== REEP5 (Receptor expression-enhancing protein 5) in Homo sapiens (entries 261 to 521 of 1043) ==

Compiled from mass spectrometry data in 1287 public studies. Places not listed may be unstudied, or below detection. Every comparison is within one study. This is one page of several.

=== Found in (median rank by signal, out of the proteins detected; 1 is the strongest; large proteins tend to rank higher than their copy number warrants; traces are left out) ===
NCI-H1975 cells; rank 1200 of 5500 (2 studies, 770 to 1500)
SKOV3-IP1 cells; rank 1200 of 6300 (1 study)
brain; rank 1100 of 4700 (5 studies, 280 to 2400)
OECM-1 cells; rank 1300 of 6700 (1 study)
luminal progenitor cells; rank 1200 of 5800 (1 study)
HT-1080 cells; rank 1100 of 5000 (5 studies, 500 to 2800)
meibomian gland carcinoma cells; rank 960 of 3800 (1 study)
293T cells (Homo sapiens with Severe acute respiratory syndrome coronavirus 2); rank 1400 of 7600 (1 study)
high-grade glioma; rank 920 of 3500 (2 studies, 780 to 1100)
activated CD4+ T cells; rank 920 of 3400 (1 study)
SiHa cells (Homo sapiens with Human papillomavirus type 16); rank 990 of 3900 (1 study)
H1299 cells; rank 1400 of 7300 (3 studies, 1300 to 1400)
HFF-1 cells (Homo sapiens with Human betaherpesvirus 5); rank 1100 of 5100 (1 study)
retina; rank 1000 of 4100 (2 studies, 730 to 1300)
left atrial appendage; rank 740 of 2200 (1 study)
RH36 cells; rank 1000 of 4300 (1 study)
HFFF-TERT fibroblasts (Homo sapiens with Human betaherpesvirus 5); rank 1300 of 7000 (2 studies, 1200 to 1400)
RPMI-8226 cells; rank 1200 of 6200 (2 studies, 790 to 1700)
HEK293 Flp-In cells; rank 1500 of 8400 (1 study)
1321N1 cells; rank 1700 of 11000 (1 study)
lung tumor; rank 1100 of 4700 (5 studies, 630 to 2900)
fibroblasts; rank 1300 of 6800 (5 studies, 910 to 2200)
pancreas; rank 950 of 3600 (6 studies, 440 to 2500)
hTERT-BJ-5ta fibroblasts; rank 770 of 2300 (1 study)
skin fibroblasts; rank 1100 of 4400 (7 studies, 720 to 2000)
AML cells; rank 1300 of 6300 (2 studies, 1200 to 1400)
lung airway cells; rank 620 of 1500 (1 study)
DKFZ-BT66 cells; rank 1200 of 5700 (1 study)
CD8+ CAR-T cells; rank 1300 of 6400 (1 study)
T-REx-293 cells; rank 1400 of 7100 (2 studies, 600 to 2100)
esophageal epithelium; rank 800 of 2500 (1 study)
pancreatic β-like cell spheroids; rank 780 of 2400 (1 study)
KM12C cells; rank 1300 of 6800 (1 study)
SK-N-BE(2) cells; rank 1300 of 6600 (2 studies, 640 to 2000)
placental villi (Homo sapiens with Zika virus); rank 920 of 3200 (1 study)
monocytes; rank 880 of 2900 (4 studies, 780 to 1200)
ileum; rank 970 of 3500 (1 study)
jejunal enterocytes; rank 1300 of 6200 (1 study)
pancreatic cancer cells; rank 1300 of 6300 (3 studies, 470 to 2200)
MCF10A cells; rank 1200 of 5600 (9 studies, middle half 770 to 1400)
Ramos cells; rank 1200 of 5400 (4 studies, 570 to 2300)
MDA-MB-231 cells; rank 1100 of 4900 (31 studies, middle half 820 to 1800)
cancer cell lines; rank 1400 of 6900 (2 studies, 1200 to 1500)
SK-HEP-1 cells; rank 990 of 3600 (1 study)
meningioma; rank 770 of 2100 (1 study)
renal proximal tubular epithelial cells; rank 1400 of 7500 (1 study)
terminal ileum; rank 650 of 1500 (1 study)
endometrial stromal cells; rank 590 of 1300 (1 study)
visceral adipose tissue; rank 810 of 2400 (2 studies, 690 to 930)
HT-29 cells; rank 1400 of 7500 (5 studies, 1200 to 3000)
colorectal cancer organoids; rank 1300 of 6200 (3 studies, 1100 to 1400)
olfactory bulb; rank 930 of 3000 (2 studies, 510 to 1300)
dental pulp stem cells; rank 1100 of 4400 (1 study)
AC16 cells; rank 1400 of 6500 (2 studies, 1200 to 1500)
meninges; rank 830 of 2400 (1 study)
fibroblasts (Homo sapiens with human cytomegalovirus); rank 1400 of 6600 (1 study)
femoral artery; rank 1000 of 3600 (1 study)
mesenchymal stem cells; rank 1200 of 5100 (4 studies, 670 to 2100)
breast; rank 1100 of 4200 (4 studies, 820 to 2400)
retinal pigment epithelium; rank 1400 of 7100 (1 study)
MCF7 and T47D cells; rank 1500 of 7400 (1 study)
OE19 cells; rank 970 of 3200 (1 study)
SW620 cells; rank 1400 of 6800 (3 studies, 920 to 1800)
glioblastoma cells; rank 1200 of 5000 (6 studies, 730 to 1500)
kidney; rank 970 of 3200 (7 studies, 590 to 1900)
SNU-387 cells; rank 1400 of 6300 (2 studies, 600 to 2100)
MM.1S cells; rank 1300 of 5600 (8 studies, middle half 1000 to 1600)
intestinal organoid monolayers (Homo sapiens with microbial community); rank 1400 of 6300 (1 study)
tonsil; rank 1000 of 3600 (2 studies, 750 to 1300)
BPH1 cells; rank 680 of 1600 (1 study)
stem cell-derived cardiomyocyte aggregates; rank 1100 of 4000 (1 study)
KM12SM cells; rank 1400 of 6700 (1 study)
MIA PaCa-2 cells; rank 1300 of 6100 (9 studies, middle half 1100 to 1900)
HPAC cells; rank 1400 of 6100 (1 study)
Huh1 cells; rank 1300 of 5900 (2 studies, 880 to 1800)
skeletal muscle; rank 810 of 2100 (16 studies, middle half 620 to 1100)
prostate; rank 1200 of 4700 (2 studies, 740 to 1600)
PSN1 cells; rank 1600 of 8900 (1 study)
iPSC-derived cardioids; rank 1200 of 4600 (1 study)
HepaRG cells; rank 820 of 2200 (3 studies, 620 to 940)
cardiac fibroblasts; rank 990 of 3200 (2 studies, 550 to 1400)
C3A cells; rank 1000 of 3400 (1 study)
glioblastoma stem cells; rank 950 of 2900 (2 studies, 740 to 1200)
renal proximal tubular epithelial cells (Homo sapiens with BK polyomavirus); rank 1500 of 7500 (1 study)
293T cells; rank 1300 of 5400 (2 studies)
gastric cancer cell lines; rank 1500 of 7500 (1 study)
metastatic pancreatic ductal adenocarcinoma tumor; rank 1500 of 7000 (1 study)
MOLM-13 cells; rank 1600 of 7600 (2 studies, 1200 to 1900)
dentate gyrus; rank 1300 of 4900 (1 study)
induced regulatory T cells; rank 1100 of 3500 (1 study)
A549 cells (Homo sapiens with Human adenovirus C serotype 5); rank 1400 of 5600 (1 study)
A549 cells (Homo sapiens with Influenza B virus); rank 1300 of 5300 (1 study)
MEL202 R625G-DEG cells; rank 1600 of 7900 (1 study)
SIG-M5 cells; rank 1400 of 5800 (1 study)
ovarian carcinoma; rank 1200 of 4400 (1 study)
Huh7 cells (Homo sapiens with SARS coronavirus); rank 1500 of 6500 (1 study)
DLD-1 cells; rank 1200 of 4200 (8 studies, middle half 1000 to 1400)
induced neurons; rank 1500 of 6700 (4 studies, 1100 to 2900)
SU-DIPGXIII cells; rank 930 of 2600 (1 study)
granulosa cells; rank 1200 of 4000 (4 studies, 840 to 1300)
thyroid; rank 800 of 1900 (2 studies, 740 to 860)
SCC-25 cells; rank 1000 of 3300 (1 study)
MCF7-TR cells; rank 650 of 1300 (1 study)
PANC-1 and stellate cell co-culture; rank 820 of 2000 (1 study)
IGROV1 cells; rank 1300 of 5200 (1 study)
sensorimotor cortex; rank 1000 of 3200 (1 study)
NCI-H1568 cells; rank 1600 of 7200 (1 study)
A549 cells (Homo sapiens with Severe acute respiratory syndrome coronavirus 2); rank 1200 of 4500 (3 studies, 880 to 1700)
SNU-C5 cells (Homo sapiens with Escherichia coli); rank 1800 of 9100 (1 study)
ARPE-19 cells; rank 1500 of 6600 (2 studies, 1300 to 1700)
Huh7 cells (Homo sapiens with MERS coronavirus); rank 1500 of 6900 (1 study)
urinary bladder; rank 1200 of 4600 (1 study)
skeletal muscle fibers; rank 880 of 2300 (6 studies, 300 to 1500)
blood platelets; rank 810 of 1900 (3 studies, 410 to 990)
RCC4 cells; rank 1500 of 6300 (1 study)
OMM2.3 cells; rank 1100 of 3300 (1 study)
occipital cortex; rank 1100 of 3800 (1 study)
glomerulus; rank 800 of 1900 (3 studies, 660 to 1000)
HCC38 cells; rank 580 of 960 (1 study)
Caco-2 cells; rank 1300 of 4500 (5 studies, 590 to 1600)
ES-2 cells; rank 1300 of 4800 (1 study)
pluripotent stem cells; rank 1400 of 5600 (1 study)
breast tumor; rank 1200 of 4100 (7 studies, 390 to 2000)
neuroepithelial stem cells; rank 1100 of 3200 (1 study)
SNU-C5 cells; rank 1700 of 8000 (1 study)
cytotrophoblast progenitor cells; rank 1000 of 2900 (1 study)
skin; rank 1100 of 3200 (8 studies, middle half 720 to 1200)
premotor cortex; rank 1200 of 3700 (1 study)
bronchial epithelial cells (Homo sapiens with Severe acute respiratory syndrome-related coronavirus); rank 1400 of 5400 (1 study)
CD8+ T cells; rank 870 of 2100 (3 studies, 340 to 1200)
H226 cells; rank 1100 of 3100 (1 study)
B cells; rank 1000 of 2900 (3 studies, 140 to 1300)
germinal vesicle oocytes; rank 1500 of 6000 (1 study)
MDA-MB-468 cells; rank 1400 of 5600 (5 studies, 710 to 2000)
mural thrombus; rank 800 of 1700 (1 study)
N/TERT keratinocytes; rank 1300 of 4700 (1 study)
HFFF2 cells (Homo sapiens with Human betaherpesvirus 5); rank 1600 of 6800 (1 study)
astrocytes; rank 1300 of 4800 (2 studies, 260 to 2400)
PC-3 cells; rank 1500 of 5800 (10 studies, middle half 1000 to 1700)
OCI-AML3 cells; rank 1300 of 4300 (3 studies, 1200 to 1800)
tumor-associated macrophages; rank 1300 of 4700 (2 studies, 980 to 1700)
MEG-01 cells; rank 1700 of 7300 (2 studies, 1500 to 1900)
2-cell embryo; rank 1500 of 6100 (1 study)
middle temporal gyrus; rank 1100 of 3200 (1 study)
uterosacral ligament; rank 580 of 870 (1 study)
SaOS-2 cells; rank 1400 of 5400 (2 studies, 950 to 1900)
diffuse intrinsic pontine glioma cells; rank 1000 of 2600 (1 study)
bronchial epithelial cells (Homo sapiens with Severe acute respiratory syndrome coronavirus 2); rank 1400 of 5400 (1 study)
lung adenocarcinoma cells; rank 1700 of 7100 (2 studies, 1500 to 1800)
U-87 MG cells; rank 1400 of 5200 (4 studies, 1100 to 1700)
cerebral cortex; rank 1500 of 5500 (4 studies, 420 to 2600)
cervical squamous cell carcinoma cells; rank 1600 of 6300 (1 study)
bone marrow mesenchymal stem cells; rank 1300 of 4000 (3 studies, 440 to 1700)
HFFF-TERT fibroblasts (Homo sapiens with Vaccinia virus); rank 1700 of 6900 (2 studies, 1500 to 1800)
A375R cells; rank 1500 of 5600 (1 study)
iPSC-derived neurons; rank 1600 of 6800 (6 studies, 420 to 4800)
pancreatic tumor epithelium; rank 1100 of 3200 (1 study)
SW1990 cells; rank 1700 of 7000 (1 study)
U251 cells; rank 1500 of 5400 (3 studies, 1200 to 3000)
OV81.2 cells; rank 1700 of 7200 (1 study)
H1975 cells; rank 1100 of 3000 (1 study)
HCT116 cells; rank 1500 of 5700 (28 studies, middle half 1300 to 1700)
Huh7 cells (Homo sapiens with Severe acute respiratory syndrome coronavirus 2); rank 1600 of 5900 (2 studies, 1200 to 1900)
enteroids; rank 1600 of 6300 (1 study)
SCC61 cells; rank 1200 of 3300 (1 study)
cartilage chondrocytes; rank 1100 of 3100 (1 study)
BT40 cells; rank 1400 of 4600 (1 study)
thyroid gland; rank 1300 of 4100 (2 studies, 1000 to 1600)
CD4+CCR6+ T cells; rank 1400 of 5000 (1 study)
iPSC-derived myoblasts; rank 1500 of 5700 (1 study)
CD4+ T cells; rank 1800 of 7700 (3 studies, 1300 to 2100)
oral squamous cell carcinoma tissue; rank 840 of 1700 (1 study)
sonicate fluid; rank 1100 of 2700 (1 study)
RKO cells; rank 1500 of 5600 (8 studies, middle half 1500 to 1900)
KYSE-270 cells; rank 1900 of 8300 (1 study)
air-liquid interface bronchial epithelial cultures (Homo sapiens with Rhinovirus C); rank 900 of 1900 (1 study)
pancreatic stroma; rank 930 of 2000 (1 study)
HEK293T cells; rank 1500 of 5300 (39 studies, middle half 1100 to 2100)
HFFF-TERT fibroblasts; rank 1700 of 6900 (2 studies, 1600 to 1800)
LN-18 cells; rank 980 of 2300 (1 study)
OE33 cells; rank 1400 of 4600 (2 studies, 1200 to 1600)
metastatic tumor; rank 950 of 2100 (1 study)
ChiPS4 cells; rank 1300 of 3900 (1 study)
SH-SY5Y cells; rank 1800 of 7500 (13 studies, middle half 1400 to 2500)
451Lu cells; rank 1300 of 4000 (1 study)
coronary artery endothelial cells; rank 1300 of 3900 (2 studies, 1100 to 1600)
brown adipocytes; rank 1200 of 3100 (1 study)
pancreatic duct-like organoids; rank 1500 of 5200 (2 studies, 1400 to 1600)
colon; rank 1400 of 4400 (6 studies, 500 to 2900)
hESC-derived organoids; rank 1800 of 7200 (1 study)
colon cancer cells; rank 1700 of 6100 (1 study)
U2OS cells; rank 1600 of 5400 (15 studies, middle half 1000 to 2500)
Hs 578T cells; rank 1600 of 5600 (2 studies, 880 to 2300)
LP-1 cells; rank 1900 of 8100 (1 study)
ovary; rank 1300 of 3600 (2 studies, 1000 to 1500)
HBEC3-KT cells; rank 1400 of 4600 (1 study)
MNT-1 cells; rank 1600 of 5800 (2 studies, 1200 to 2000)
BE(2)-C cells; rank 1600 of 5400 (2 studies, 1200 to 2000)
colorectal adenoma; rank 1500 of 5200 (2 studies, 1200 to 1800)
ML-2 cells; rank 1600 of 5800 (1 study)
umbilical vein endothelial cells; rank 1600 of 5600 (4 studies, 740 to 2300)
UM-UC-3 cells; rank 1500 of 5200 (1 study)
spleen; rank 1200 of 3200 (1 study)
PL-21 cells; rank 1600 of 5700 (1 study)
alveolar type 2 epithelial cells; rank 1100 of 2600 (1 study)
Hs68 cells; rank 730 of 1200 (1 study)
iPSC-derived cortical neurons; rank 1600 of 5500 (2 studies, 1100 to 2100)
786-O cells; rank 800 of 1400 (2 studies, 130 to 1500)
MM6 cells; rank 1700 of 5900 (1 study)
foreskin fibroblasts; rank 1200 of 3000 (3 studies, 1000 to 1500)
EBC-1 cells; rank 1800 of 7100 (1 study)
jejunal mucosa; rank 1800 of 6400 (1 study)
mammary xenograft tumor (Homo sapiens with Mus musculus); rank 2000 of 8100 (1 study)
motor cortex; rank 1200 of 3000 (1 study)
fibroblastic foci; rank 1100 of 2700 (1 study)
HFFF2 cells; rank 1800 of 6700 (1 study)
nasal mucosa; rank 1400 of 4000 (1 study)
A549 cells (Homo sapiens with Simian adenovirus Y25 with Severe acute respiratory syndrome coronavirus 2); rank 1800 of 6400 (1 study)
lentoid bodies; rank 2100 of 8700 (1 study)
Caco-2 cells (Homo sapiens with Severe acute respiratory syndrome coronavirus 2); rank 1600 of 5100 (4 studies, 630 to 1900)
tumor pericytes; rank 1700 of 5600 (1 study)
aortic smooth muscle cells; rank 1600 of 5300 (1 study)
peripheral blood mononuclear cells; rank 1700 of 5900 (5 studies, 320 to 2500)
OCI-Ly1 cells; rank 2000 of 7900 (1 study)
testis; rank 1700 of 5700 (1 study)
MV4-11 cells; rank 1800 of 6700 (5 studies, 1300 to 3200)
RPE1 cells; rank 1500 of 4600 (3 studies, 1200 to 1900)
hTERT RPE-1 cells; rank 1900 of 7100 (3 studies, 710 to 1900)
neural progenitor cells; rank 1900 of 7300 (3 studies, 1600 to 2400)
ME-1 cells; rank 1700 of 5800 (1 study)
JSQ-3 cells; rank 1300 of 3300 (1 study)
1BR3-hTERT cells; rank 2000 of 7400 (1 study)
HCT-15 cells; rank 1700 of 5900 (2 studies, 1200 to 2300)
HGEK-16 gingival keratinocytes; rank 1300 of 3100 (1 study)
Mono-Mac-6 cells; rank 1800 of 6000 (1 study)
low-density neutrophils; rank 1300 of 3200 (1 study)
iPSC-derived neural cells; rank 2100 of 8300 (1 study)
A375 cells; rank 1700 of 5800 (11 studies, middle half 1400 to 1800)
K562 cells; rank 1900 of 6900 (15 studies, middle half 1500 to 2300)
chorionic villi; rank 780 of 1100 (2 studies, 520 to 1000)
THP-1 macrophages; rank 1600 of 4800 (8 studies, middle half 920 to 2800)
trophoblast stem cells; rank 1700 of 5200 (2 studies, 1000 to 2300)
uterine fluid; rank 1100 of 2400 (1 study)
colon organoids; rank 1700 of 5400 (2 studies, 1200 to 2200)
iPS cells; rank 2000 of 7100 (2 studies, 900 to 3000)
medulla oblongata; rank 1300 of 2900 (1 study)
tumor; rank 1800 of 6200 (1 study)
LN-229 cells; rank 1300 of 2900 (1 study)
dermal microvascular endothelial cells; rank 1900 of 6700 (2 studies, 1800 to 2000)
intrahepatic cholangiocarcinoma cell lines; rank 1200 of 2700 (1 study)
iPSC-derived midbrain progenitor cells; rank 1900 of 6700 (1 study)
tumor interstitial fluid; rank 1100 of 2200 (1 study)
chronic lymphocytic leukemia cells; rank 1400 of 3800 (3 studies, 1400 to 2400)
KM12 cells; rank 1700 of 5500 (2 studies, 910 to 2600)
craniopharyngioma; rank 1400 of 3600 (1 study)
DKFZ-BT40 cells; rank 1800 of 5600 (1 study)
GAMG cells; rank 2000 of 7000 (2 studies, 1100 to 2900)
parietal cortex; rank 1400 of 3700 (1 study)
LM2 cells; rank 2100 of 7400 (1 study)
H1688 cells; rank 1100 of 2200 (1 study)
GSC456 glioblastoma stem cells; rank 2000 of 7000 (1 study)